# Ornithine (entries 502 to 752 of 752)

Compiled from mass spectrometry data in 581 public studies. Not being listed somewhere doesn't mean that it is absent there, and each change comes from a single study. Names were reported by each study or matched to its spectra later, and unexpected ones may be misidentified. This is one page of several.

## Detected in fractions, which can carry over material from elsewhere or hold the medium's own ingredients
- BT-474 cells, culture medium (Homo sapiens): 1 study
- CAR-T cells, culture medium (Homo sapiens): 1 study
- erythrocyte culture medium, culture medium (Homo sapiens): 1 study
- erythrocyte culture medium, culture medium (Homo sapiens with Babesia divergens): 1 study
- lymphoblastoid cell lines, culture medium (Homo sapiens): 1 study
- neural progenitor cells, culture medium (Homo sapiens): 1 study
- cultured cells, culture medium (Limosilactobacillus reuteri): 1 study
- cultured cells, culture medium (Muribaculum intestinale): 1 study
- C2C12 myotubes, culture medium (Mus musculus): 1 study
- heart interstitial fluid, interstitial fluid (Mus musculus): 1 study
- kidney interstitial fluid, interstitial fluid (Mus musculus): 1 study
- liver interstitial fluid, interstitial fluid (Mus musculus): 1 study
- lung interstitial fluid, interstitial fluid (Mus musculus): 1 study
- mesenchymal stem cells, cytosol (Mus musculus): 1 study
- mesenchymal stem cells, mitochondria (Mus musculus): 1 study
- cultured cells, culture medium (Streptococcus mutans): 1 study
- HEC-1-A cells, culture medium (Streptococcus pyogenes with Homo sapiens): 1 study
- cultured cells, culture medium (Turicimonas muris): 1 study
- cultured cells, culture medium (Veillonella parvula): 1 study
- reactor water, culture medium (microbial community): 1 study

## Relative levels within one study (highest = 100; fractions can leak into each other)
- Canis lupus familiaris: ileum 100, duodenum 74, rectum 4, colon 2
- Mus musculus: liver 100, lung 26, kidney 21, heart 11
- Mus musculus: lung interstitial fluid interstitial fluid 100, liver interstitial fluid interstitial fluid 77, kidney interstitial fluid interstitial fluid 58, heart interstitial fluid interstitial fluid 15
- Homo sapiens: HK-2 cells 100, 786-M2A cells 26, 786-M1A cells 24, 786-O cells 22

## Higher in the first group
- Rickettsia parkeri infection (4 days) vs mock-infected — human A549 cells — 14× (n=5)
- glutamine deprivation (24 h) vs untreated — human BIN-67 ovarian cancer cells — 2.4× (n=4)
- vertical sleeve gastrectomy vs sham surgery, both fasted overnight — blood plasma of rats after vertical sleeve gastrectomy vs blood plasma of rats after sham surgery — 1.8× (n=6)
- vertical sleeve gastrectomy vs sham surgery, both refed for 2 hours — blood plasma of rats after vertical sleeve gastrectomy vs blood plasma of rats after sham surgery — 1.5× (n=6)
- Wilson disease vs healthy — blood plasma from people — 2× (n=15)
- high-fat diet for 10 weeks vs chow diet, both in adult mice — blood plasma of male C57BL/6 mice — 1.9× (n=10)
- 8% hypoxia for 2 days vs normoxia — serum of mice — 2.9× (n=8)
- chronic 1% CCl4 vs olive oil control — serum of adult mice — 2.5× (n=6)
- chronic 5% CCl4 vs olive oil control — serum of adult mice — 4.9× (n=6)
- chronic 10% CCl4 vs olive oil control — serum of adult mice — 3.4× (n=6)
- acute 1% CCl4 (single dose) vs olive oil control — serum of adult mice — 2.2× (n=6)
- acute 5% CCl4 (single dose) vs olive oil control — serum of adult mice — 2.3× (n=6)
- 24 h fasted vs fed, both saline-treated — serum of adult male mice — 1.8× (n=4)
- doxorubicin vs untreated — blood serum of female BALB/c nude mice bearing MDA-MB-231 breast cancer xenografts — 2.8× (n=6)
- 5-fluorouracil vs untreated — blood serum of female BALB/c nude mice bearing MDA-MB-231 breast cancer xenografts — 1.7× (n=5)
- LPS (24 h) vs untreated, in Nos2 knockout — mouse bone marrow-derived macrophages — 5.6× (n=5)
- Nos2 knockout vs wild type, both with LPS for 24 h — mouse bone marrow-derived macrophages — 2.4× (n=5)
- LPS priming and ATP stimulation vs untreated — bone marrow-derived macrophages from mice, cultured with L929-conditioned medium — 4.3× (n=4)
- IL-4 (20 ng/ml, 16 h) vs untreated, in wild-type — bone marrow-derived macrophages from C57BL/6J mice — 10× (n=4)
- live E. coli (18 h) vs untreated, wild type — bone marrow-derived macrophages differentiated in culture from mice — 3.3× (n=3)
- heat-killed E. coli (18 h) vs untreated, wild type — bone marrow-derived macrophages differentiated in culture from mice — 2× (n=3)
- Aldh7a1 knockout vs wild type — brain of 15-17 week old mice — 1.6× (n=3)
- antimicrobials vs untreated control — brain of adult zebrafish — 1.5× (n=8)
- bleomycin (1 week) vs saline — bronchoalveolar lavage fluid of adult male C57BL/6 mice — 1.6× (n=6)
- bleomycin (2 weeks) vs saline — bronchoalveolar lavage fluid of adult male C57BL/6 mice — 1.9× (n=6)
- bleomycin (4 weeks) vs saline — bronchoalveolar lavage fluid of adult male C57BL/6 mice — 1.6× (n=6)
- 40 µM Fasnall vs vehicle — human BT-474 breast cancer cells — 1.8× (n=3)
- 5 uM Fasnall vs untreated — human BT-474 breast cancer cells (intracellular metabolites) — 1.5× (n=3)
- 40 uM Fasnall vs untreated — human BT-474 breast cancer cells (intracellular metabolites) — 2.1× (n=3)
- streptomycin treatment vs untreated — cecal contents of adult C57BL/6 mice — 4.8× (n=4)
- metronidazole vs placebo, both on high-fat diet — cecal contents of 129S1/SvImJ mice — 11× (n=4)
- vancomycin vs placebo, both on high-fat diet — cecal contents of 129S1/SvImJ mice — 17× (n=4)
- metronidazole vs placebo, both on high-fat diet — cecal contents of C57BL/6J mice — 3× (n=4)
- vancomycin vs placebo, both on high-fat diet — cecal contents of C57BL/6J mice — 4.1× (n=4)
- 30 h after C. difficile challenge vs before challenge — cecal content of cefoperazone-treated adult C57BL/6 mice — 12× (n=7)
- DSS colitis (1.5% DSS for 5 days) vs control — cecal contents of C57BL/6 mice — 38× (n=5)
- wild-type C. difficile R20291 infection vs uninfected — cecal contents of gnotobiotic Swiss Webster mice colonized with B. thetaiotaomicron, C. sporogenes and E. coli — 1.9× (n=4)
- conventional microbiota vs germ-free — cecal contents of adult male Swiss Webster mice — 2.3× (n=3)
- Bacteroides thetaiotaomicron mono-colonization vs germ-free — cecal contents of adult male Swiss Webster mice — 1.8× (n=4)
- 14SM colonization vs germ-free, both on fiber-free diet — cecal contents of BALB/c mice colonized with a 14-member synthetic human gut microbiota vs cecal contents of germ-free BALB/c mice — 51× (n=4)
- 14SM colonization vs germ-free, both on fiber-rich diet — cecal contents of BALB/c mice colonized with a 14-member synthetic human gut microbiota vs cecal contents of germ-free BALB/c mice — 4.7× (n=4)
- LPM virulence-inducing medium (20 h) vs LB rich medium — Salmonella Typhimurium ATCC 14028 cells grown in Luria-Bertani medium — 1.8× (n=3)
- nos complement vs nos mutant — Staphylococcus aureus cells grown 4 h in tryptic soy broth without dextrose — 1.7× (n=3)
- VISA mutant 2 vs parent strain MM66 — cells of Staphylococcus aureus hVISA strain MM66 — 2× (n=3)
- VISA mutant 3 vs parent strain MM66 — cells of Staphylococcus aureus hVISA strain MM66 — 3.6× (n=3)
- rapamycin vs DMSO, wild-type — Saccharomyces cerevisiae cells grown in YPAD medium — 8.5× (n=4)
- rapamycin vs DMSO, gem1 knockout — Saccharomyces cerevisiae cells grown in YPAD medium — 5.9× (n=4)
- histone H3 H113N mutant vs wild type — Saccharomyces cerevisiae cells grown in synthetic complete medium — 2.6× (n=5)
- ccpA mutant vs wild type, 3 h — Staphylococcus aureus UAMS-1 cells grown in TSB with 14 mM glucose — 6.6× (n=3)
- MOPS rich medium vs MOPS minimal medium, growth stages pooled — Escherichia coli BW25113 cells grown in MOPS rich medium vs Escherichia coli BW25113 cells grown in MOPS minimal medium with glucose — 51× (n=12)
- DSM 2243 culture vs uninoculated medium, both with 0 mM acetate at 50 h — culture supernatant of Eggerthella lenta in defined EDM1 medium — 88× (n=3)
- AB8n2 culture vs uninoculated medium, both with 0 mM acetate at 50 h — culture supernatant of Eggerthella lenta in defined EDM1 medium — 190× (n=3)
- Valencia culture vs uninoculated medium, both with 0 mM acetate at 50 h — culture supernatant of Eggerthella lenta in defined EDM1 medium — 58× (n=3)
- DSM 2243 culture vs uninoculated medium, both with 10 mM acetate at 50 h — culture supernatant of Eggerthella lenta in defined EDM1 medium — 12× (n=3); this study has 8 more such comparisons
- 1 mM acetate vs no added acetate, strain AB8n2, 47.5 h — culture supernatant of Eggerthella lenta grown in defined EDM1 medium — 1.9× (n=3)
- 1 mM acetate vs no added acetate, strain Valencia, 47.5 h — culture supernatant of Eggerthella lenta grown in defined EDM1 medium — 2.1× (n=3)
- 10 mM acetate vs no added acetate, strain Valencia, 47.5 h — culture supernatant of Eggerthella lenta grown in defined EDM1 medium — 2× (n=3)
- 4 h methionine removal vs 0 h (methionine-supplemented) — met6 knockout Saccharomyces cerevisiae CEN.PK cells — 2.6× (n=3)
- 15 h methionine removal vs 0 h (methionine-supplemented) — met6 knockout Saccharomyces cerevisiae CEN.PK cells — 6.1× (n=3)
- 2 h after SAM withdrawal vs 0 h — SAM1 SAM2 double-knockout Saccharomyces cerevisiae cells (CEN.PK) — 1.6× (n=3)
- 4 h after SAM withdrawal vs 0 h — SAM1 SAM2 double-knockout Saccharomyces cerevisiae cells (CEN.PK) — 3× (n=3)
- 6 h after SAM withdrawal vs 0 h — SAM1 SAM2 double-knockout Saccharomyces cerevisiae cells (CEN.PK) — 5.1× (n=3)
- 15 h after SAM withdrawal vs 0 h — SAM1 SAM2 double-knockout Saccharomyces cerevisiae cells (CEN.PK) — 6.3× (n=3)
- 0.15 mM MnCl2 for 60 min vs untreated, yqgC sodA deletion — Bacillus subtilis CU1065 cells grown in LB — 2.1× (n=3)
- 48 h vs 6 h of growth in BHI-R medium — anaerobic liquid cultures of Eggerthella lenta (cells and medium) — 3.1× (n=3)
- 48 h vs 6 h of growth in CHG-R medium — anaerobic liquid cultures of Eggerthella lenta (cells and medium) — 2.9× (n=3)
- 48 h vs 6 h of growth in Gifu-R medium — anaerobic liquid cultures of Eggerthella lenta (cells and medium) — 3× (n=3)
- 48 h vs 6 h of growth in Mega-R medium — anaerobic liquid cultures of Eggerthella lenta (cells and medium) — 5.1× (n=3)
- stromal cell conditioned medium vs unconditioned medium — culture medium conditioned by mouse OP9 stromal cells vs DMEM culture medium incubated without cells — 1.8× (n=5)
- clindamycin with placebo (days 26-28) vs baseline — feces of healthy adult domestic shorthair cats — 2.4× (n=8)
- clindamycin with synbiotic (days 26-28) vs baseline — feces of healthy adult domestic shorthair cats — 3.4× (n=8)
- clindamycin with placebo (end of 21-day treatment) vs baseline — feces of healthy adult domestic shorthair research cats — 3.6× (n=4)
- day 6 vs day -1 in sham-dosed controls — feces of weaned piglets — 21× (n=4)
- exclusive enteral nutrition diet vs omnivore diet — stool of healthy adult volunteers — 2.9× (n=10)
- conventional microbiota vs germ-free — feces of adult male Swiss Webster mice — 2.9× (n=3)
- Citrobacter portucalensis mono-colonization vs germ-free — feces of adult male Swiss Webster mice — 1.5× (n=8)
- 7 Gy irradiation vs not irradiated, both after saline infusion — stool of mice — 1.9× (n=4)
- grain-based chow vs low-fiber purified diet, both with anti-PD-1 — feces of female C57BL/6J mice bearing subcutaneous tumors — 2× (n=6)
- high-cellulose purified diet vs low-fiber purified diet, both with anti-PD-1 — feces of female C57BL/6J mice bearing subcutaneous tumors — 4.7× (n=6)
- high-cellulose purified diet with 1.9% inulin vs low-fiber purified diet, both with anti-PD-1 — feces of female C57BL/6J mice bearing subcutaneous tumors — 2.2× (n=6)
- high-cellulose purified diet with 8% inulin vs low-fiber purified diet, both with anti-PD-1 — feces of female C57BL/6J mice bearing subcutaneous tumors — 1.9× (n=6)
- Altered Schaedler flora colonization vs germ-free — feces of adult male C57BL/6 mice — 1.5× (n=6)
- specific pathogen free microbiota vs germ-free — feces of adult male C57BL/6 mice — 21× (n=6)
- high temperature vs control temperature, 10 days — flag leaves of stay-green bread wheat genotype — 5× (n=6)
- acute lung injury (intratracheal LPS) vs sham — gastrocnemius muscle of 20-month-old male C57Bl6J mice — 4.6× (n=10)
- muscle insulin receptor and IGF-1 receptor double knockout vs control, both saline-treated — gastrocnemius muscle of mice — 1.5× (n=6)
- mdx vs C57BL10 control, both sedentary — gastrocnemius muscle of adult male mice — 2.1× (n=5)
- Lewis lung carcinoma tumor-bearing vs control — gastrocnemius muscle of 4-month-old male C57BL/6J mice — 1.8× (n=4)
- day 3 workers vs newly emerged workers (day 0) — guts (crop removed) of Apis mellifera worker honeybees — 16× (n=15)
- day 5 workers vs newly emerged workers (day 0) — guts (crop removed) of Apis mellifera worker honeybees — 9.3× (n=15)
- nurse workers (days 7-10) vs newly emerged workers (day 0) — guts (crop removed) of Apis mellifera worker honeybees — 3.1× (n=15)
- experienced foragers vs newly emerged workers (day 0) — guts (crop removed) of Apis mellifera worker honeybees — 1.7× (n=11)
- CHCHD10 S55L mutant vs wild type at 125 days — heart tissue of mice — 1.6× (n=6)
- CHCHD10 S55L mutant vs wild type at 225 days — heart tissue of mice — 1.8× (n=5)
- CHCHD10 S59L/+ knock-in vs wild type — heart of symptomatic mice — 2× (n=12)
- cystine deprivation vs complete medium — human HT1080 fibrosarcoma cells — 1.6× (n=3)
- 1000 nM methotrexate (24 h) vs vehicle — human K562 cells — 1.6× (n=10)
- SHIN1 (1.25 uM, 48 h) vs vehicle, both in 2000 nM folic acid — human K562 cells — 1.9× (n=3)
- 100 nM folic acid for 8 days vs 2,000 nM folic acid — human K562 cells — 1.8× (n=3)
- 240 min vs baseline of perfusion, warm ischemia kidneys — perfusate of isolated pig kidneys perfused normothermically with autologous whole blood — 4.3× (n=6)
- 4 h of perfusion vs baseline in control kidneys — red blood cell based perfusate of isolated normothermically perfused pig kidneys — 11× (n=3)
- 4 h of perfusion vs baseline in warm ischemia kidneys — red blood cell based perfusate of isolated normothermically perfused pig kidneys — 4.6× (n=3)
- 4 h of perfusion vs baseline in cold ischemia kidneys — red blood cell based perfusate of isolated normothermically perfused pig kidneys — 5.4× (n=4)
- 60 min of perfusion vs baseline, kidneys donated after circulatory death — perfusate of normothermically perfused human kidneys donated after circulatory death and not used for transplantation — 2× (n=4)
- 2 h of perfusion vs baseline, kidneys donated after circulatory death — perfusate of normothermically perfused human kidneys donated after circulatory death and not used for transplantation — 2.6× (n=4)
- 4 h of perfusion vs baseline, kidneys donated after circulatory death — perfusate of normothermically perfused human kidneys donated after circulatory death and not used for transplantation — 2.7× (n=4)
- 2.0% PEG6000 vs no PEG6000 in wild type — leaves of in vitro cultured hybrid aspen T89 shoots — 10× (n=5)
- 2.0% PEG6000 vs no PEG6000 in AtGolS2 line 5 — leaves of in vitro cultured hybrid aspen T89 shoots — 20× (n=5)
- ischemic cardiomyopathy vs donor, males — left ventricular myocardium of human hearts — 2.8× (n=7)
- dilated cardiomyopathy vs donor, males — left ventricular myocardium of human hearts — 2.9× (n=7)
- human amylin transgenic (HIP) vs wild type — liver of 1-year-old rats — 2.1× (n=10)
- day 1 vs day 7 after birth — liver of C57BL/6 mice — 2× (n=3)
- iron dextran infusion vs saline infusion, without irradiation — liver of adult mice — 1.5× (n=4)
- 4T1 breast cancer (14 days) vs sham, in wild type — liver of adult female BALB/c mice — 1.7× (n=5)
- high-fat diet with 1.5% BHA vs high-fat diet alone — liver of adult male and female C57BL/6J mice — 2× (n=14)
- beta-thalassemia (Hbbth3/+) vs wild type — liver macrophages from adult female mice — 1.5× (n=11)
- hSPAR overexpression vs empty vector — human MDA-MB-231 breast cancer cells — 2.9× (n=3)
- hSPAR-C overexpression vs empty vector — human MDA-MB-231 breast cancer cells — 3.1× (n=3)
- 100 nM vs 2000 nM folic acid, both with vehicle — mouse erythroleukemia (MEL) cells — 1.6× (n=4)
- GF109203X vs vehicle, both at 2000 nM folic acid — mouse erythroleukemia (MEL) cells — 1.8× (n=4)
- BCS vs vehicle — human NALM6 leukemia cells — 2.2× (n=3)
- BCS vs vehicle — human NALM6 leukemia cells — 1.6× (n=3)
- chemoresistant NCI/ADR-RES vs chemosensitive parental OVCAR-8 cells — human NCI/ADR-RES cancer cells vs human OVCAR-8 ovarian cancer cells — 15× (n=4)
- pollination vs no pollination at 2 days after anthesis, wild type — ovaries of Micro-Tom tomato plants — 3.1× (n=6)
- procera mutant vs wild type, 2 days after anthesis, no pollination — ovaries of Micro-Tom tomato plants — 2.2× (n=6)
- Tug1 knockdown vs pLKO control — differentiated mouse podocyte cell line cells — 4.5× (n=3)
- monocrotaline with vehicle vs control — right ventricular free wall of adult male rats — 1.5× (n=10)
- acc1-5 mutant vs wild type — 12-day-old Arabidopsis thaliana Col-0 seedlings — 1.8× (n=7)
- mto1 mutant vs wild type — aerial parts of 18-day-old Arabidopsis thaliana Col-0 plants grown on MS medium — 2.1× (n=13)
- muscle insulin receptor and IGF-1 receptor double knockout vs control — skeletal muscle of mice — 3.1× (n=6)
- LPL transgenic vs wild type, both on a high-fat diet — gastrocnemius muscle of adult rabbits fed a high-fat diet for 16 weeks — 2.9× (n=9)
- pasture-finished vs grain-finished — cooked pectoralis profundus muscle of Black Angus cattle — 1.7× (n=18)
- ASCL1-high neuroendocrine floaters vs ASCL1-low non-neuroendocrine stickers — small cell lung cancer cells derived from Rb1/Trp53 floxed (RP) mouse tumours — 4.5× (n=10)
- 9 Gy irradiation vs not irradiated, both saline-infused — spleen of mice — 1.7× (n=4)
- Berkeley sickle cell disease model vs wild type — spleen of aged C57BL/6 mice — 1.6× (n=8)
- HbbTh3/+ beta-thalassemia model vs wild type — spleen of aged C57BL/6 mice — 1.8× (n=9)
- 8 weeks endurance training vs sedentary, female rats — white adipose tissue of female adult F344 rats — 1.7× (n=3)
- human IMPDH2 S160del overexpression vs uninjected — whole stage 41 Xenopus tropicalis tadpoles — 2.6× (n=5)
- human IMPDH2 S160del vs wild-type human IMPDH2 overexpression — whole stage 41 Xenopus tropicalis tadpoles — 2.4× (n=5)

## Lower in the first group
- MDI differentiation day 4 vs undifferentiated — mouse 3T3-L1 cells — 3.5× (n=3)
- MDI differentiation day 8 vs undifferentiated — mouse 3T3-L1 cells — 40× (n=3)
- 786-M1A ccRCC cells vs HK2 renal epithelial cells — human 786-M1A clear cell renal carcinoma metastatic cells cultured in Plasmax with 2.5% FBS vs human HK2 renal proximal tubule epithelial cells cultured in Plasmax with 2.5% FBS — 2.4× (n=12)
- 786-M2A ccRCC cells vs HK2 renal epithelial cells — human 786-M2A clear cell renal carcinoma metastatic cells cultured in Plasmax with 2.5% FBS vs human HK2 renal proximal tubule epithelial cells cultured in Plasmax with 2.5% FBS — 2.9× (n=12)
- 786-O ccRCC cells vs HK2 renal epithelial cells — human 786-O clear cell renal carcinoma cells cultured in Plasmax with 2.5% FBS vs human HK2 renal proximal tubule epithelial cells cultured in Plasmax with 2.5% FBS — 3.2× (n=12)
- ascorbate vs no ascorbate (24 h) — unpaired adult female Schistosoma mansoni worms cultured in vitro — 3.6× (n=5)
- 120 min vs 0 min of insulin infusion, late fasting — blood plasma of fasting northern elephant seals — 1.8× (n=5)
- febrile malaria in transmission season vs asymptomatic infection at end of dry season — blood plasma of Malian individuals infected with Plasmodium falciparum — 1.8× (n=12)
- low-dose glucagon infusion 71 h vs before infusion — blood plasma of healthy adults with overweight or obesity — 1.6× (n=11)
- high-dose glucagon infusion 71 h vs before infusion — blood plasma of healthy adults with overweight or obesity — 2.1× (n=10)
- low-dose glucagon vs placebo, both at 71 h of infusion — blood plasma of healthy adults with overweight or obesity — 1.7× (n=10)
- high-dose glucagon vs placebo, both at 71 h of infusion — blood plasma of healthy adults with overweight or obesity — 2.1× (n=10)
- lysine alpha-oxidase (150 U/kg, 7 h) vs PBS — blood plasma of Aldh7a1-/- mice fed a 0.9% lysine diet — 170× (n=3)
- colchicine vs saline in high-fat diet obese mice — serum of mice — 2.2× (n=5)
- 16 h fast vs fed, wild type — serum of 15-month-old male mice — 2.1× (n=6)
- 4 h fast vs fed, wild type — serum of 15-month-old male mice — 2× (n=6)
- 16 h fast vs fed, SIRT1 overexpression — serum of 15-month-old male mice — 1.8× (n=7)
- 4 h fast vs fed, SIRT1 overexpression — serum of 15-month-old male mice — 1.8× (n=7); this study has 2 more such comparisons
- conventional microbiota vs germ-free — serum of adult male Swiss Webster mice — 1.6× (n=3)
- offspring high-fat diet vs control diet, mothers on control diet — serum of adult male C57BL/6J mice — 1.7× (n=7)
- fasted vs fed in TgL mice after tamoxifen — serum of adult mice — 2× (n=4)
- low-fiber purified diet vs chow, both with anti-PD-1 — serum of female C57BL/6J mice bearing subcutaneous tumors — 1.8× (n=8)
- heat-killed vs live E. coli (18 h), wild type — bone marrow-derived macrophages differentiated in culture from mice — 1.6× (n=7)
- killed Pseudomonas aeruginosa (4 h) vs untreated — bone marrow-derived macrophages from mice — 2× (n=4)
- 40 µM rotenone vs untreated (24 h) — culture medium of human BT-474 breast cancer cells — 1.6× (n=3)
- tamoxifen (24 h, FOXO1-ER activation) vs vehicle — C2C12 myoblasts expressing FOXO1-estrogen receptor fusion protein — 1.6× (n=3)
- cultivar Kasalath (indica) vs cultivar Nipponbare (japonica) — mature seeds (caryopses) of rice — 1.9× (n=4)
- PRODH2 overexpression vs empty vector control — human CD8+ T cells cultured and transduced with lentivirus — 2.8× (n=5)
- Clostridium sporogenes mono-colonization vs germ-free — cecal contents of adult male Swiss Webster mice — 1.9× (n=4)
- five-member bacterial community vs germ-free — cecal contents of adult male Swiss Webster mice — 2.5× (n=9)
- six-member bacterial community vs germ-free — cecal contents of adult male Swiss Webster mice — 2.7× (n=9)
- simplified microbiota colonization vs germ-free — cecum content of 12-week-old mice — 4.8× (n=8)
- SPF microbiota colonization vs germ-free — cecum content of 12-week-old mice — 8.3× (n=7)
- 4 °C vs 22 °C ambient temperature for 7 days — cecal contents of mice — 1.7× (n=10)
- fiber-rich vs fiber-free diet, both colonized with 14SM — cecal contents of BALB/c mice colonized with a 14-member synthetic human gut microbiota — 9× (n=4)
- concanamycin A vs DMSO, wild-type — Saccharomyces cerevisiae cells grown in YPAD medium — 13× (n=4)
- concanamycin A vs DMSO, wild-type — Saccharomyces cerevisiae cells grown in SD medium with leucine — 6.6× (n=3)
- 5% D-tagatose vs no D-tagatose, both with 0.2% glucose — Streptococcus gordonii DL1 cells grown in chemically defined medium with 0.2% glucose — 2.4× (n=4)
- Flavonifractor plautii culture vs uninoculated medium — culture supernatant of Flavonifractor plautii grown anaerobically in modified BHI broth vs uninoculated modified BHI broth processed like culture supernatants — 22× (n=4)
- 37 °C vs 30 °C growth temperature — co-culture of Lentilactobacillus kefiri and Lactobacillus kefiranofaciens cells grown in MRS medium — 2.3× (n=10)
- curcumin vs untreated, 24 h anaerobic growth in TSB — Porphyromonas gingivalis ATCC 33277 cells grown in TSB — 2.4× (n=3)
- PolG D256A mutant vs wild-type PolG tumor-derived cell lines — culture medium conditioned by mouse non-small-cell lung cancer tumor-derived cell lines — 1.5× (n=4)
- Escherichia coli colonization vs germ-free — feces of germ-free C57BL/6 mice — 2.1× (n=3)
- Clostridium sporogenes mono-colonization vs germ-free — feces of adult male Swiss Webster mice — 4.2× (n=4)
- 5 days low serum vs standard culture, patient fibroblasts — cultured human fibroblasts from patients — 3.1× (n=7)
- 5 days low serum vs standard culture, control fibroblasts — cultured human fibroblasts from patients — 2.4× (n=7)
- high-fat diet vs control diet, both saline-treated — gastrocnemius muscle of mice — 1.5× (n=5)
- 48 h fasting vs control — gastrocnemius muscle of 4-month-old male C57BL/6J mice — 2.1× (n=4)
- KPC tumor-bearing vs saline control, young mice — gastrocnemius muscle of young (8-week-old) male mice — 1.5× (n=5)
- 30 mM glucose vs 5 mM glucose — Schwann cells derived from human pluripotent stem cells — 1.8× (n=4)
- SNAT2 knockout (no doxycycline) vs SNAT2 re-expressed (doxycycline) — mouse HY15549 iSNAT2 KPC pancreatic cancer cells (endogenous Slc38a2 deleted, dox-inducible human SLC38A2) — 2.1× (n=5)
- Dars2 knockout vs control, both Dars2 fl/fl mice given tamoxifen — intestinal epithelial cells from the proximal small intestine of adult Dars2 fl/fl mice — 3.8× (n=8)
- fragile X syndrome vs isogenic control — human iPSC-derived forebrain excitatory neurons after 4 weeks of maturation — 1.6× (n=3)
- severe hyperglycemia (streptozotocin diabetes, standard insulin) vs non-diabetic control — kidney cortex of male Sprague Dawley rats — 1.6× (n=12)
- 22 h cold ischemia vs no ischemia, after 240 min of perfusion — perfusate of isolated pig kidneys perfused normothermically with autologous whole blood — 2.1× (n=6)
- 60 min warm ischemia vs no ischemia, after 240 min of perfusion — perfusate of isolated pig kidneys perfused normothermically with autologous whole blood — 2.7× (n=6)
- 60 min warm ischemia vs no ischemia, after 60 min of perfusion — perfusate of isolated pig kidneys perfused normothermically with autologous whole blood — 1.7× (n=6)
- warm ischemia vs control kidneys, at 4 h of perfusion — red blood cell based perfusate of isolated normothermically perfused pig kidneys — 2.3× (n=3)
- cold ischemia vs control kidneys, at 4 h of perfusion — red blood cell based perfusate of isolated normothermically perfused pig kidneys — 2× (n=3)
- warm ischemia vs control kidneys, at 1 h of perfusion — red blood cell based perfusate of isolated normothermically perfused pig kidneys — 2.2× (n=3)
- low-nutrient diet vs standard diet, in control larvae — whole wandering third-instar larvae of Drosophila melanogaster carrying daGAL4 driver only — 11× (n=5)
- drought for 14 days vs well-watered, hda6 mutant — rosette leaves of 3-week-old Arabidopsis thaliana Col-0 (DR5 line) plants — 5.3× (n=4)
- 17 weeks (vehicle, 6 weeks) vs 11 weeks baseline — liver of male ZDF rats — 1.5× (n=8)
- day 21 vs day 7 after birth — liver of C57BL/6 mice — 3× (n=5)
- day 28 vs day 7 after birth — liver of C57BL/6 mice — 3.8× (n=5)
- day 56 vs day 7 after birth — liver of C57BL/6 mice — 4× (n=5)
- Sirt5 knockout vs wild type — liver of adult 129 background mice on standard chow — 1.8× (n=8)
- daytime feeding vs night feeding, collected at ZT23 — liver of adult male C57BL/6 mice — 1.7× (n=3)
- Fasnall (6 h) vs control — liver of adult female NSG mice — 1.6× (n=3)
- PIK3CA E545K mutant vs wild type — human MCF7 breast cancer cells with PIK3CA — 1.8× (n=5)
- p38 gamma knockdown vs scrambled control — human MDA-MB-231 breast cancer cells — 1.5× (n=10)
- 100 nM folic acid vs 2000 nM folic acid, both with vehicle — mouse erythroleukemia (MEL) cells — 1.6× (n=3)
- 100 nM folic acid for 4 days vs 2,000 nM folic acid — mouse erythroleukemia (MEL) cells in culture — 1.8× (n=4)
- hypoxia vs normoxia — mitochondrial fraction of mouse bone marrow mesenchymal stem cells, cultured — 2.5× (n=4)
- Pgc1-alpha overexpression vs Tug1 knockdown alone — differentiated mouse podocyte cell line cells — 2.5× (n=3)
- maturity period vs expansion period — son bulbs of field-grown Corydalis yanhusuo — 2.3× (n=3)
- radiation plus nanoparticle therapy vs radiation alone — Gr1-positive tumor-associated myeloid cells isolated by magnetic beads from brain tumors of glioma-bearing mice — 2.6× (n=3)
- fasting for 4 hours vs fed ad libitum — whole Caenorhabditis elegans worms — 2.2× (n=3)

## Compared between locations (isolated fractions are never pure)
- colon vs ileum — intestinal contents of healthy adult dogs — 9.1× lower (n=6)
- kidney vs liver — Mus musculus — 3.8× lower (n=3)
- kidney vs heart interstitial fluid — Mus musculus interstitial fluid — 3× higher (n=8)
- liver vs kidney — Mus musculus — 3.3× higher (n=3)
- liver vs heart — Mus musculus — 7.4× higher (n=8)
- liver vs heart interstitial fluid — Mus musculus interstitial fluid — 3.7× higher (n=8)
- lung vs heart — Mus musculus — 2.3× higher (n=7)
- lung vs heart interstitial fluid — Mus musculus interstitial fluid — 9.5× higher (n=8)
- olfactory bulb vs cerebral cortex — brain regions of 92-week-old wild-type C57BL/6N mice — 1.7× higher (n=15)
- son bulb vs mother bulb, maturity period — Corydalis yanhusuo — 2× lower (n=3)